Title: Labeo rohita Pyruvate dehydrogenase E1 component subunit beta (ROHU_012996)

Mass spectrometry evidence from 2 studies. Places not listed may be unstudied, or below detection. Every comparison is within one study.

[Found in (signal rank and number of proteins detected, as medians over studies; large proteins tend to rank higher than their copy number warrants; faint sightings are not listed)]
- kidney — no. 50 of 820 (1 study)
- kidney (Labeo rohita with Edwardsiella tarda) — no. 160 of 660 (1 study)
- intestine — no. 630 of 2000 (1 study)